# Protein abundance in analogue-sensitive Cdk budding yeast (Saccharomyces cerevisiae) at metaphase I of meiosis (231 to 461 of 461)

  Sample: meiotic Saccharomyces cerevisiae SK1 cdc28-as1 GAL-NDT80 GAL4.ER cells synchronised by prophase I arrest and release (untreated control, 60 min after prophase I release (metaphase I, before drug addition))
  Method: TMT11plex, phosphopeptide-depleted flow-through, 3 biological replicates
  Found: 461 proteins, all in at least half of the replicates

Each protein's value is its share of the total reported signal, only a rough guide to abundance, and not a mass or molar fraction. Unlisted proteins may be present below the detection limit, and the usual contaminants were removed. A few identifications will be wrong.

gene	name	share (ppm)	seen_in
RNP1	Ribonucleoprotein 1	380	3/3
ATP17	ATP synthase subunit f, mitochondrial	380	3/3
SAM1/SAM2	S-adenosylmethionine synthase 1	370	3/3
ATP4	ATP synthase subunit 4, mitochondrial	370	3/3
RPS22B/RPS22A	Small ribosomal subunit protein uS8B	360	3/3
ZUO1	Zuotin	360	3/3
SDH8	Succinate dehydrogenase assembly factor 4, mitochondrial	350	2/3
VMA10	V-type proton ATPase subunit G	350	3/3
YEF3	Elongation factor 3A	350	3/3
CDC48	Cell division control protein 48	340	3/3
SSA3	Heat shock protein SSA3	340	3/3
CAT2	Carnitine O-acetyltransferase, mitochondrial	340	3/3
HHT1	Histone H3	340	3/3
TOM70	Mitochondrial import receptor subunit TOM70	330	3/3
HSP104	Heat shock protein 104	330	3/3
TAL1	Transaldolase	320	3/3
SEC53	Phosphomannomutase	300	3/3
DPS1	Aspartate--tRNA ligase, cytoplasmic	300	3/3
RPS30B/RPS30A	Small ribosomal subunit protein eS30B	300	2/3
EGD2	Nascent polypeptide-associated complex subunit alpha	290	3/3
TMA10	Translation machinery-associated protein 10	290	2/3
MET17	Homocysteine/cysteine synthase	290	2/3
TUF1	Elongation factor Tu, mitochondrial	290	3/3
ATP18	ATP synthase subunit J, mitochondrial	290	3/3
RPL43B/RPL43A	Large ribosomal subunit protein eL43B	290	3/3
DUG1	Cys-Gly metallodipeptidase DUG1	290	3/3
ADE12	Adenylosuccinate synthetase	280	3/3
PSA1	Mannose-1-phosphate guanyltransferase	280	3/3
CTA1	Peroxisomal catalase A	280	3/3
VMA2	V-type proton ATPase subunit B	280	3/3
RIM1	Single-stranded DNA-binding protein RIM1, mitochondrial	270	3/3
RPL24B	Large ribosomal subunit protein eL24B	270	3/3
TEF4	Elongation factor 1-gamma 2	270	3/3
NUS1	Dehydrodolichyl diphosphate synthase complex subunit NUS1	260	2/3
PMI40	Mannose-6-phosphate isomerase	260	2/3
ARC1	tRNA-aminoacylation cofactor ARC1	260	3/3
CWP1	Cell wall protein CWP1	250	2/3
MET6	5-methyltetrahydropteroyltriglutamate--homocysteine methyltransferase	250	3/3
ERG20	Farnesyl pyrophosphate synthase	250	3/3
PYC1/PYC2	Pyruvate carboxylase 1	250	3/3
URA3	Orotidine 5'-phosphate decarboxylase	250	3/3
ARG1	Argininosuccinate synthase	250	2/3
TDH1	Glyceraldehyde-3-phosphate dehydrogenase 1	250	2/3
YPR010C-A	UPF0495 protein YPR010C-A	240	3/3
MMF1	Protein MMF1, mitochondrial	230	3/3
YMR31	Alpha-ketoglutarate dehydrogenase subunit 4, mitochondrial	230	3/3
TIF3	Eukaryotic translation initiation factor 4B	230	3/3
ARA1	D-arabinose dehydrogenase [NAD(P)+] heavy chain	230	2/3
GRX1	Glutaredoxin-1	230	3/3
ICL2	Mitochondrial 2-methylisocitrate lyase ICL2	230	3/3
GDH1	NADP-specific glutamate dehydrogenase 1	230	3/3
MRH1/YRO2	Protein MRH1	220	2/3
EIS1	Eisosome protein 1	220	3/3
RIP1	Cytochrome b-c1 complex subunit Rieske, mitochondrial	220	3/3
YAT2	Carnitine O-acetyltransferase YAT2	220	3/3
UGP1	UTP--glucose-1-phosphate uridylyltransferase	220	3/3
CUE5	Ubiquitin-binding protein CUE5	220	3/3
QCR10	Cytochrome b-c1 complex subunit 10, mitochondrial	210	3/3
DST1	Transcription elongation factor S-II	210	2/3
PDA1	Pyruvate dehydrogenase E1 component subunit alpha, mitochondrial	210	3/3
MIR1	Mitochondrial phosphate carrier protein	200	3/3
TUB2	Tubulin beta chain	200	3/3
HOM6	Homoserine dehydrogenase	200	2/3
ADO1	Adenosine kinase	200	2/3
RPL39	Large ribosomal subunit protein eL39	190	2/3
ECM33	Cell wall protein ECM33	190	2/3
PRE9	Proteasome subunit alpha type-3	190	2/3
ODC1	Mitochondrial 2-oxodicarboxylate carrier 1	190	2/3
KRS1	Lysine--tRNA ligase, cytoplasmic	190	3/3
PET10	Protein PET10	190	3/3
URA2	Multifunctional protein URA2	180	3/3
HYR1	Glutathione peroxidase-like peroxiredoxin HYR1	180	3/3
RGI2	Respiratory growth induced protein 2	180	3/3
BCY1	cAMP-dependent protein kinase regulatory subunit	180	3/3
SGT2	Small glutamine-rich tetratricopeptide repeat-containing protein 2	170	3/3
SHM1	Serine hydroxymethyltransferase, mitochondrial	170	2/3
IMD3/IMD2	Inosine-5'-monophosphate dehydrogenase 3	170	2/3
ATP15	ATP synthase subunit epsilon, mitochondrial	170	2/3
PAI3	Protease A inhibitor 3	170	3/3
TFS1	Carboxypeptidase Y inhibitor	160	3/3
YNL208W	Uncharacterized protein YNL208W	160	2/3
LEU9/LEU4	2-isopropylmalate synthase 2, mitochondrial	160	3/3
SSA2	Heat shock protein SSA2	160	3/3
YAT1	Putative mitochondrial carnitine O-acetyltransferase	160	3/3
HCR1	Eukaryotic translation initiation factor 3 subunit J	160	3/3
YNR034W-A	Uncharacterized protein YNR034W-A	160	2/3
GFA1	Glutamine--fructose-6-phosphate aminotransferase [isomerizing]	160	3/3
TPM1	Tropomyosin-1	150	2/3
ATP19	ATP synthase subunit K, mitochondrial	150	2/3
HOM2	Aspartate-semialdehyde dehydrogenase	150	3/3
DPM1	Dolichol-phosphate mannosyltransferase	150	3/3
PRE1	Proteasome subunit beta type-4	150	2/3
GAL7	Galactose-1-phosphate uridylyltransferase	150	3/3
TOM5	Mitochondrial import receptor subunit TOM5	150	3/3
MIC10	MICOS complex subunit MIC10	150	3/3
SSZ1	Ribosome-associated complex subunit SSZ1	140	3/3
ALD6	Magnesium-activated aldehyde dehydrogenase, cytosolic	140	2/3
SAC6	Fimbrin	140	2/3
SAH1	Adenosylhomocysteinase	140	3/3
BAT1	Branched-chain-amino-acid aminotransferase, mitochondrial	140	3/3
PFK2	ATP-dependent 6-phosphofructokinase subunit beta	140	3/3
PIM1	Lon protease homolog, mitochondrial	140	2/3
ERG6	Sterol 24-C-methyltransferase ERG6	140	3/3
GUK1	Guanylate kinase	140	3/3
YCP4	Flavoprotein-like protein YCP4	140	2/3
NDE1	External NADH-ubiquinone oxidoreductase 1, mitochondrial	130	3/3
COX5A	Cytochrome c oxidase subunit 5A, mitochondrial	130	2/3
FRS1	Phenylalanine--tRNA ligase beta subunit	130	2/3
RPS29A	Small ribosomal subunit protein uS14A	130	2/3
ARP3	Actin-related protein 3	130	2/3
HNT1	Adenosine 5'-monophosphoramidase HNT1	130	2/3
PYP1	Polyol phosphate phosphatase PYP1	130	2/3
WTM1	Transcriptional modulator WTM1	130	3/3
CHC1	Clathrin heavy chain	130	3/3
ADE1	Phosphoribosylaminoimidazole-succinocarboxamide synthase	130	3/3
CLU1	Clustered mitochondria protein 1	120	2/3
PHO88	SRP-independent targeting protein 3	120	2/3
ADE17	Bifunctional purine biosynthesis protein ADE17	120	3/3
NHP6A	Non-histone chromosomal protein 6A	120	2/3
MVD1	Diphosphomevalonate decarboxylase	120	2/3
DMC1	Meiotic recombination protein DMC1	120	3/3
MIC19	MICOS complex subunit MIC19	120	2/3
ARO3	Phospho-2-dehydro-3-deoxyheptonate aldolase, phenylalanine-inhibited	120	2/3
CYS4	Cystathionine beta-synthase	120	3/3
MTC1	Maintenance of telomere capping protein 1	110	2/3
YDJ1	Mitochondrial protein import protein MAS5	110	2/3
RPP2B	Large ribosomal subunit protein P2B	110	2/3
GVP36	Protein GVP36	110	2/3
YOP1	Protein YOP1	110	2/3
ADE57	Bifunctional purine biosynthetic protein ADE5,7	110	2/3
PNC1	Nicotinamidase	110	2/3
GUT2	Glycerol-3-phosphate dehydrogenase, mitochondrial	110	3/3
SMT3	Ubiquitin-like protein SMT3	110	2/3
RPT5	26S proteasome regulatory subunit 6A	110	3/3
THR4	Threonine synthase	110	2/3
FAS2	Fatty acid synthase subunit alpha	100	2/3
GRS1	Glycine--tRNA ligase 1, mitochondrial	100	3/3
COA6	Cytochrome c oxidase assembly factor 6	100	2/3
CYB2	L-lactate dehydrogenase (cytochrome)	100	3/3
GCV1	Aminomethyltransferase, mitochondrial	99	2/3
VMA4	V-type proton ATPase subunit E	99	2/3
TPM2	Tropomyosin-2	98	2/3
RPL22A	Large ribosomal subunit protein eL22A	97	2/3
APE1	Vacuolar aminopeptidase 1	96	2/3
MIC60	MICOS complex subunit MIC60	96	2/3
RPL30	Large ribosomal subunit protein eL30	95	3/3
TMA7	Translation machinery-associated protein 7	94	2/3
IDP1/IDP3	Isocitrate dehydrogenase [NADP], mitochondrial	94	2/3
SCS2	Vesicle-associated membrane protein-associated protein SCS2	91	3/3
GMC2	Grand meiotic recombination cluster protein 2	91	2/3
GPH1	Glycogen phosphorylase	89	2/3
QCR6	Cytochrome b-c1 complex subunit 6, mitochondrial	89	3/3
PUP2	Proteasome subunit alpha type-5	87	2/3
FAS1	Fatty acid synthase subunit beta	83	3/3
YHR202W	Uncharacterized protein YHR202W	82	2/3
ARF2	ADP-ribosylation factor 2	75	2/3
RNQ1	[PIN+] prion protein RNQ1	75	2/3
DLD1	D-lactate dehydrogenase [cytochrome] 1, mitochondrial	75	3/3
YBR085C-A	Uncharacterized protein YBR085C-A	74	2/3
CYS3	Cystathionine gamma-lyase	69	2/3
AAT2	Aspartate aminotransferase, cytoplasmic	69	2/3
UBC1	Ubiquitin-conjugating enzyme E2 1	68	3/3
DSK2	Ubiquitin domain-containing protein DSK2	68	2/3
MSC1	Meiotic sister chromatid recombination protein 1	67	2/3
TUB1/TUB3	Tubulin alpha-1 chain	67	2/3
SCL1	Proteasome subunit alpha type-1	66	2/3
HEF3	Elongation factor 3B	65	3/3
CAM1	Elongation factor 1-gamma 1	63	3/3
SIS1	Protein SIS1	62	2/3
TRR1	Thioredoxin reductase 1	61	2/3
PBP1	PAB1-binding protein 1	60	3/3
ARG4	Argininosuccinate lyase	60	2/3
SNF2	Transcription regulatory protein SNF2	60	2/3
SHP1	UBX domain-containing protein 1	58	3/3
DAK1	Dihydroxyacetone kinase 1	58	3/3
YSA1	ADP-ribose pyrophosphatase	57	2/3
YNL194C	Uncharacterized plasma membrane protein YNL194C	55	2/3
RRT5	Regulator of rDNA transcription protein 5	55	2/3
CCP1	Cytochrome c peroxidase, mitochondrial	54	2/3
SES1	Serine--tRNA ligase, cytoplasmic	54	2/3
DED81	Asparagine--tRNA ligase, cytoplasmic	54	2/3
PDB1	Pyruvate dehydrogenase E1 component subunit beta, mitochondrial	53	3/3
SUP35	Eukaryotic peptide chain release factor GTP-binding subunit	51	2/3
DED1	ATP-dependent RNA helicase DED1	51	2/3
GDI1	Rab GDP-dissociation inhibitor	51	2/3
MRT4	Ribosome assembly factor MRT4	51	2/3
GIM5/WHI2	Prefoldin subunit 5	50	2/3
MIX17	Mitochondrial intermembrane space cysteine motif-containing protein MIX17	49	2/3
RAS2	Ras-like protein 2	49	2/3
TIF5	Eukaryotic translation initiation factor 5	47	3/3
HRP1	Nuclear polyadenylated RNA-binding protein 4	46	2/3
RFA1	Replication factor A protein 1	46	3/3
NHP2	H/ACA ribonucleoprotein complex subunit NHP2	45	2/3
POT1	3-ketoacyl-CoA thiolase, peroxisomal	44	2/3
TMA17	Translation machinery-associated protein 17	44	3/3
HMF1	Protein HMF1	43	2/3
RPL40A/RPL40B/UBI4	Ubiquitin-ribosomal protein eL40A fusion protein	41	2/3
COF1	Cofilin	40	2/3
ABP1	Actin-binding protein	40	2/3
ACC1	Acetyl-CoA carboxylase	40	2/3
MIA40	Mitochondrial intermembrane space import and assembly protein 40	39	2/3
ILV2	Acetolactate synthase catalytic subunit, mitochondrial	38	2/3
RPE1	Ribulose-phosphate 3-epimerase	38	2/3
NDI1	Rotenone-insensitive NADH-ubiquinone oxidoreductase, mitochondrial	38	2/3
SRP1	Importin subunit alpha	38	2/3
INO1	Inositol-3-phosphate synthase	37	2/3
DMA2	E3 ubiquitin-protein ligase DMA2	36	2/3
APE2	Aminopeptidase 2, mitochondrial	34	2/3
VPS1	Vacuolar protein sorting-associated protein 1	33	2/3
PRD1	Saccharolysin	32	2/3
PFY1	Profilin	32	2/3
RCF1	Respiratory supercomplex factor 1, mitochondrial	27	3/3
ASN2/ASN1	Asparagine synthetase [glutamine-hydrolyzing] 2	24	2/3
QRI1	UDP-N-acetylglucosamine pyrophosphorylase	24	2/3
DEF1	RNA polymerase II degradation factor 1	24	2/3
FIS1	Mitochondrial fission 1 protein	22	2/3
SSE2	Heat shock protein homolog SSE2	20	2/3
FRA1	Putative Xaa-Pro aminopeptidase FRA1	18	2/3
SPN1	Transcription factor SPN1	17	2/3
PAN1	Actin cytoskeleton-regulatory complex protein PAN1	17	2/3
PFK1	ATP-dependent 6-phosphofructokinase subunit alpha	16	2/3
SPC42	Spindle pole body component SPC42	14	2/3
RGI1	Respiratory growth induced protein 1	13	2/3
CCT2	T-complex protein 1 subunit beta	13	2/3
YGR250C	Uncharacterized RNA-binding protein YGR250C	13	2/3
GCD11	Eukaryotic translation initiation factor 2 subunit gamma	13	2/3
PUB1	Nuclear and cytoplasmic polyadenylated RNA-binding protein PUB1	11	2/3
RCF2	Respiratory supercomplex factor 2, mitochondrial	9.8	2/3
YKL018C-A	Uncharacterized protein YKL018C-A	6.9	2/3
RPT6	26S proteasome regulatory subunit 8 homolog	4.9	2/3
SIP2	SNF1 protein kinase subunit beta-2	4.5	2/3